I79_001876 (Ribosome-binding protein 1) in Cricetulus griseus [G3GVX1]

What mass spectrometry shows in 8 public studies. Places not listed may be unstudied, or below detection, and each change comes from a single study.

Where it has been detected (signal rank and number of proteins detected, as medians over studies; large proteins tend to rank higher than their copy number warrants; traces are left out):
* CHO-K1GS cells  no. 100 of 4700 (1 study)
* CHO-K1 cells  no. 140 of 3000 (5 studies, 96 to 920)
* V79 cells  no. 1000 of 2200 (1 study)

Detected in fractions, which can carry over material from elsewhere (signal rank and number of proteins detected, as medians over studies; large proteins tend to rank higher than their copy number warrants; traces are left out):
* CHO cells, subcellular fractions pooled  no. 200 of 4600 (1 study)

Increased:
* concentrated feed (hyperosmolality) vs control medium addition, day 6 [CHO DP-12 cells in fed-batch suspension culture, day 6]: 12x (n=4)
* concentrated feed (hyperosmolality) vs control medium addition, day 8 [CHO DP-12 cells in fed-batch suspension culture, day 8]: 9.2x (n=4)

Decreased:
* stationary phase (168 h) vs exponential growth phase (96 h) [non-antibody-producing CHO-K1GS cells grown in shake-flask culture]: 1.5x (n=4)